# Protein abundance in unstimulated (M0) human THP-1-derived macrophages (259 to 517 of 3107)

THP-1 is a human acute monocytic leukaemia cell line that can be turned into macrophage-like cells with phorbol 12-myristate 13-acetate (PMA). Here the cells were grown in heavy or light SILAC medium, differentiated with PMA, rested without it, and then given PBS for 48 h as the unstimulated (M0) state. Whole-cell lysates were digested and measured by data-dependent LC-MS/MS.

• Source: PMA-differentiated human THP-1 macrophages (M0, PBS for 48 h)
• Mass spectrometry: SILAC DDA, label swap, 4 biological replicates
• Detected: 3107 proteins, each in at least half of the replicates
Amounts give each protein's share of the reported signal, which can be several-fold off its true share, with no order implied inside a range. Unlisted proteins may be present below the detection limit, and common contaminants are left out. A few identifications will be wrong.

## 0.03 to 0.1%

| symbol | name |
| --- | --- |
| ACADM | Medium-chain specific acyl-CoA dehydrogenase, mitochondrial |
| ACADVL | Very long-chain specific acyl-CoA dehydrogenase, mitochondrial |
| ACAT1 | Acetyl-CoA acetyltransferase, mitochondrial |
| ACO2 | Aconitate hydratase, mitochondrial |
| AHCY | Adenosylhomocysteinase |
| AKR1A1 | Aldo-keto reductase family 1 member A1 |
| ALYREF | THO complex subunit 4 |
| ANXA4 | Annexin A4 |
| AP1B1 | AP-1 complex subunit beta-1 |
| AP2A2 | AP-2 complex subunit alpha-2 |
| APEX1 | DNA repair nuclease/redox regulator APEX1 |
| APRT | Adenine phosphoribosyltransferase |
| ARHGAP1 | Rho GTPase-activating protein 1 |
| ARL8B | ADP-ribosylation factor-like protein 8B |
| ARPC3 | Actin-related protein 2/3 complex subunit 3 |
| ASAH1 | Acid ceramidase |
| ATIC | Bifunctional purine biosynthesis protein ATIC |
| ATP1A1/ATP1A3/ATP1A2/… | Sodium/potassium-transporting ATPase subunit alpha-1 |
| ATP2A2/ATP2A1 | Sarcoplasmic/endoplasmic reticulum calcium ATPase 2 |
| ATP5F1C | ATP synthase F(1) complex subunit gamma, mitochondrial |
| ATP5PO | ATP synthase peripheral stalk subunit OSCP, mitochondrial |
| BCAP31 | B-cell receptor-associated protein 31 |
| BLVRB | Flavin reductase (NADPH) |
| BSG | Basigin |
| CAND1/CAND2 | Cullin-associated NEDD8-dissociated protein 1 |
| CAPNS1/CAPNS2 | Calpain small subunit 1 |
| CAPZA2 | F-actin-capping protein subunit alpha-2 |
| CDC37 | Hsp90 co-chaperone Cdc37 |
| CDC42 | Cell division control protein 42 homolog |
| CES1/CES1P1 | Liver carboxylesterase 1 |
| CMPK1 | UMP-CMP kinase |
| COPB2 | Coatomer subunit beta' |
| COPG1 | Coatomer subunit gamma-1 |
| CORO1B | Coronin-1B |
| CORO1C | Coronin-1C |
| CYB5R3 | NADH-cytochrome b5 reductase 3 |
| CYBB/NOX1 | NADPH oxidase 2 |
| CYC1 | Cytochrome c1, heme protein, mitochondrial |
| DARS1 | Aspartate--tRNA ligase, cytoplasmic |
| DBI | Acyl-CoA-binding protein |
| DDB1 | DNA damage-binding protein 1 |
| DDT/DDTL | D-dopachrome decarboxylase |
| DDX39B | Spliceosome RNA helicase DDX39B |
| DDX3X/DDX4 | ATP-dependent RNA helicase DDX3X |
| DDX5 | Probable ATP-dependent RNA helicase DDX5 |
| DECR1 | 2,4-dienoyl-CoA reductase [(3E)-enoyl-CoA-producing], mitochondrial |
| DHX15 | ATP-dependent RNA helicase DHX15 |
| DPP7 | Dipeptidyl peptidase 2 |
| ECH1 | Delta(3,5)-Delta(2,4)-dienoyl-CoA isomerase, mitochondrial |
| EEF1B2 | Elongation factor 1-beta |
| EFHD2/EFHD1 | EF-hand domain-containing protein D2 |
| EIF2S1 | Eukaryotic translation initiation factor 2 subunit 1 |
| EIF2S3/EIF2S3B | Eukaryotic translation initiation factor 2 subunit 3 |
| EIF4G1 | Eukaryotic translation initiation factor 4 gamma 1 |
| ERLIN2 | Erlin-2 |
| ERP44 | Endoplasmic reticulum resident protein 44 |
| ESYT1 | Extended synaptotagmin-1 |
| ETFA | Electron transfer flavoprotein subunit alpha, mitochondrial |
| EZR | Ezrin |
| FUS | RNA-binding protein FUS |
| G6PD | Glucose-6-phosphate 1-dehydrogenase |
| GAA | Lysosomal alpha-glucosidase |
| GALM | Galactose mutarotase |
| GARS1 | Glycine--tRNA ligase |
| GNB1 | Guanine nucleotide-binding protein G(I)/G(S)/G(T) subunit beta-1 |
| GOT2 | Aspartate aminotransferase, mitochondrial |
| GPNMB | Transmembrane glycoprotein NMB |
| GSR | Glutathione reductase, mitochondrial |
| GSTO1 | Glutathione S-transferase omega-1 |
| H2AZ2/H2AZ1 | Histone H2A.V |
| H3-3A | Histone H3.3 |
| H3-7 | Histone H3-7 |
| HADH | Hydroxyacyl-coenzyme A dehydrogenase, mitochondrial |
| HDGF | Hepatoma-derived growth factor |
| HSD17B10 | 3-hydroxyacyl-CoA dehydrogenase type-2 |
| HSP90AB2P | Putative heat shock protein HSP 90-beta 2 |
| HSPA1B/HSPA1A | Heat shock 70 kDa protein 1B |
| HSPH1 | Heat shock protein 105 kDa |
| IARS1 | Isoleucine--tRNA ligase, cytoplasmic |
| IARS2 | Isoleucine--tRNA ligase, mitochondrial |
| IDH1 | Isocitrate dehydrogenase [NADP] cytoplasmic |
| ILF2 | Interleukin enhancer-binding factor 2 |
| IMMT | MICOS complex subunit MIC60 |
| ITGAM | Integrin alpha-M |
| KARS1 | Lysine--tRNA ligase |
| KCNAB2/KCNAB1 | Voltage-gated potassium channel subunit beta-2 |
| KHSRP | Far upstream element-binding protein 2 |
| LARS1 | Leucine--tRNA ligase, cytoplasmic |
| LASP1 | LIM and SH3 domain protein 1 |
| LGALS9/LGALS9C/LGALS9B | Galectin-9 |
| LMAN1 | Protein ERGIC-53 |
| LMAN2 | Vesicular integral-membrane protein VIP36 |
| LONP1 | Lon protease homolog, mitochondrial |
| LRRC59 | Leucine-rich repeat-containing protein 59 |
| MATR3 | Matrin-3 |
| ME2 | NAD-dependent malic enzyme, mitochondrial |
| MIF | Macrophage migration inhibitory factor |
| MYL12A/MYL12B | Myosin regulatory light chain 12A |
| MYO1F | Unconventional myosin-If |
| NAP1L1 | Nucleosome assembly protein 1-like 1 |
| NAPRT | Nicotinate phosphoribosyltransferase |
| NARS1 | Asparagine--tRNA ligase, cytoplasmic |
| NME2 | Nucleoside diphosphate kinase B |
| NNT | NAD(P) transhydrogenase, mitochondrial |
| NPC2 | NPC intracellular cholesterol transporter 2 |
| NPEPPS/NPEPPSL1 | Puromycin-sensitive aminopeptidase |
| NQO1 | NAD(P)H dehydrogenase [quinone] 1 |
| PABPC1/PABPC3 | Polyadenylate-binding protein 1 |
| PABPC4/PABPC4L | Polyadenylate-binding protein 4 |
| PAICS | Bifunctional phosphoribosylaminoimidazole carboxylase/phosphoribosylaminoimidazole succinocarboxamide synthetase |
| PAK2 | Serine/threonine-protein kinase PAK 2 |
| PDCD6IP | Programmed cell death 6-interacting protein |
| PDXK | Pyridoxal kinase |
| PFKL | ATP-dependent 6-phosphofructokinase, liver type |
| PGM2 | Phosphopentomutase |
| PHB1 | Prohibitin 1 |
| PHGDH | D-3-phosphoglycerate dehydrogenase |
| PLD3 | 5'-3' exonuclease PLD3 |
| PLEK | Pleckstrin |
| PLIN3 | Perilipin-3 |
| PPA2 | Inorganic pyrophosphatase 2, mitochondrial |
| PPIF | Peptidyl-prolyl cis-trans isomerase F, mitochondrial |
| PRDX2 | Peroxiredoxin-2 |
| PSMA1 | Proteasome subunit alpha type-1 |
| PSMA2 | Proteasome subunit alpha type-2 |
| PSMA3 | Proteasome subunit alpha type-3 |
| PSMA5 | Proteasome subunit alpha type-5 |
| PSMA6 | Proteasome subunit alpha type-6 |
| PSMA7/PSMA8 | Proteasome subunit alpha type-7 |
| PSMB1 | Proteasome subunit beta type-1 |
| PSMD11 | 26S proteasome non-ATPase regulatory subunit 11 |
| PTGS1/PTGS2 | Prostaglandin G/H synthase 1 |
| PYGL | Glycogen phosphorylase, liver form |
| RAB14 | Ras-related protein Rab-14 |
| RAB2A/RAB2B | Ras-related protein Rab-2A |
| RAB5C | Ras-related protein Rab-5C |
| RAB6A | Ras-related protein Rab-6A |
| RANBP1 | Ran-specific GTPase-activating protein |
| RAP1B/RAP1BL | Ras-related protein Rap-1b |
| RARS1 | Arginine--tRNA ligase, cytoplasmic |
| RBMX/RBMXL2/RBMXL3 | RNA-binding motif protein, X chromosome |
| RHOC/RHOB | Rho-related GTP-binding protein RhoC |
| RPL10/RPL10L | Large ribosomal subunit protein uL16 |
| RPL11 | Large ribosomal subunit protein uL5 |
| RPL12 | Large ribosomal subunit protein uL11 |
| RPL13 | Large ribosomal subunit protein eL13 |
| RPL13A/RPL13AP3 | Large ribosomal subunit protein uL13 |
| RPL14 | Large ribosomal subunit protein eL14 |
| RPL15 | Large ribosomal subunit protein eL15 |
| RPL18 | Large ribosomal subunit protein eL18 |
| RPL21 | Large ribosomal subunit protein eL21 |
| RPL23 | Large ribosomal subunit protein uL14 |
| RPL23A | Large ribosomal subunit protein uL23 |
| RPL24 | Large ribosomal subunit protein eL24 |
| RPL27A | Large ribosomal subunit protein uL15 |
| RPL8 | Large ribosomal subunit protein uL2 |
| RPLP2 | Large ribosomal subunit protein P2 |
| RPS10/RPS10P5 | Small ribosomal subunit protein eS10 |
| RPS11 | Small ribosomal subunit protein uS17 |
| RPS12 | Small ribosomal subunit protein eS12 |
| RPS14 | Small ribosomal subunit protein uS11 |
| RPS15 | Small ribosomal subunit protein uS19 |
| RPS20 | Small ribosomal subunit protein uS10 |
| RPS25 | Small ribosomal subunit protein eS25 |
| RPS26/RPS26P11 | Small ribosomal subunit protein eS26 |
| RPS5 | Small ribosomal subunit protein uS7 |
| RPS6 | Small ribosomal subunit protein eS6 |
| RTN4 | Reticulon-4 |
| S100A8 | Protein S100-A8 |
| S100A9 | Protein S100-A9 |
| SCP2 | Sterol carrier protein 2 |
| SEC22B | Vesicle-trafficking protein SEC22b |
| SERPINH1 | Serpin H1 |
| SET/SETSIP | Protein SET |
| SLC3A2 | Amino acid transporter heavy chain SLC3A2 |
| SNRPD1 | Small nuclear ribonucleoprotein Sm D1 |
| SRSF1 | Serine/arginine-rich splicing factor 1 |
| SRSF3 | Serine/arginine-rich splicing factor 3 |
| SSB | Lupus La protein |
| SUB1 | Activated RNA polymerase II transcriptional coactivator p15 |
| TMED10 | Transmembrane emp24 domain-containing protein 10 |
| TPD52L2 | Tumor protein D54 |
| TPT1 | Translationally-controlled tumor protein |
| TRIM28 | Transcription intermediary factor 1-beta |
| TUBB6 | Tubulin beta-6 chain |
| TWF2 | Twinfilin-2 |
| TXNDC12 | Thioredoxin domain-containing protein 12 |
| UGGT1/UGGT2 | UDP-glucose:glycoprotein glucosyltransferase 1 |
| VASP | Vasodilator-stimulated phosphoprotein |
| VAT1 | Synaptic vesicle membrane protein VAT-1 homolog |
| VDAC2 | Non-selective voltage-gated ion channel VDAC2 |
| WARS1 | Tryptophan--tRNA ligase, cytoplasmic |
| XPO1 | Exportin-1 |
| YARS1 | Tyrosine--tRNA ligase, cytoplasmic |
| YBX1/YBX3/YBX2 | Y-box-binding protein 1 |
| YWHAG | 14-3-3 protein gamma |

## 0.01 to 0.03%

| gene | description |
| --- | --- |
| ABRACL | Costars family protein ABRACL |
| AKR1B1/AKR1B15 | Aldo-keto reductase family 1 member B1 |
| ALDH2/ALDH1A1/ALDH1A3 | Aldehyde dehydrogenase, mitochondrial |
| ALDH9A1 | 4-trimethylaminobutyraldehyde dehydrogenase |
| APMAP | Adipocyte plasma membrane-associated protein |
| APOBR | Apolipoprotein B receptor |
| ASS1 | Argininosuccinate synthase |
| CCAR2 | Cell cycle and apoptosis regulator protein 2 |
| COLGALT1 | Procollagen galactosyltransferase 1 |
| CTSC | Dipeptidyl peptidase 1 |
| CTSS | Cathepsin S |
| DBNL | Drebrin-like protein |
| DNM1L | Dynamin-1-like protein |
| EIF4E2 | Eukaryotic translation initiation factor 4E type 2 |
| ERMP1 | Endoplasmic reticulum metallopeptidase 1 |
| FUBP1 | Far upstream element-binding protein 1 |
| G3BP1 | Ras GTPase-activating protein-binding protein 1 |
| H2AC6/H2AC25/H2AC4 | Histone H2A type 1-C |
| HM13 | Signal peptide peptidase |
| HNRNPAB | Heterogeneous nuclear ribonucleoprotein A/B |
| HSD17B12 | Very-long-chain 3-oxoacyl-CoA reductase |
| INPP5D | Phosphatidylinositol 3,4,5-trisphosphate 5-phosphatase 1 |
| ITGAL | Integrin alpha-L |
| KCTD12/KCTD16/KCTD8 | BTB/POZ domain-containing protein KCTD12 |
| MAPRE1/MAPRE3 | Microtubule-associated protein RP/EB family member 1 |
| MICAL1 | [F-actin]-monooxygenase MICAL1 |
| NIN | Ninein |
| OGDH | 2-oxoglutarate dehydrogenase complex component E1 |
| PA2G4 | Proliferation-associated protein 2G4 |
| PACSIN2 | Protein kinase C and casein kinase substrate in neurons protein 2 |
| PGLS | 6-phosphogluconolactonase |
| POR | NADPH--cytochrome P450 reductase |
| PRPF8 | Pre-mRNA-processing-splicing factor 8 |
| PSMA4 | Proteasome subunit alpha type-4 |
| PSMB2 | Proteasome subunit beta type-2 |
| PSMB3 | Proteasome subunit beta type-3 |
| PSMB8 | Proteasome subunit beta type-8 |
| PSMC3 | 26S proteasome regulatory subunit 6A |
| PSMC4 | 26S proteasome regulatory subunit 6B |
| PSMD1 | 26S proteasome non-ATPase regulatory subunit 1 |
| PSMD2 | 26S proteasome non-ATPase regulatory subunit 2 |
| RAB11B/RAB11A/RAB25 | Ras-related protein Rab-11B |
| RAB1B/RAB1C | Ras-related protein Rab-1B |
| RPL18A | Large ribosomal subunit protein eL20 |
| RPL22 | Large ribosomal subunit protein eL22 |
| RPL35 | Large ribosomal subunit protein uL29 |
| RPS21 | Small ribosomal subunit protein eS21 |
| RPS24 | Small ribosomal subunit protein eS24 |
| RUVBL1 | RuvB-like 1 |
| RUVBL2 | RuvB-like 2 |
| SARS1 | Serine--tRNA ligase, cytoplasmic |
| SERPINB1/SERPINI2 | Leukocyte elastase inhibitor |
| SLC25A1 | Tricarboxylate transport protein, mitochondrial |
| SLC25A24 | Mitochondrial adenyl nucleotide antiporter SLC25A24 |
| SNRNP200 | U5 small nuclear ribonucleoprotein 200 kDa helicase |
| SRPRA | Signal recognition particle receptor subunit alpha |
| ST13/ST13P5/ST13P4 | Hsc70-interacting protein |
| STAT1 | Signal transducer and activator of transcription 1-alpha/beta |
| STT3A | Dolichyl-diphosphooligosaccharide--protein glycosyltransferase subunit STT3A |
| TXNRD1 | Thioredoxin reductase 1, cytoplasmic |
| UBE2L3/UBE2L5 | Ubiquitin-conjugating enzyme E2 L3 |
| USO1/DENND4C | General vesicular transport factor p115 |
| YWHAQ | 14-3-3 protein theta |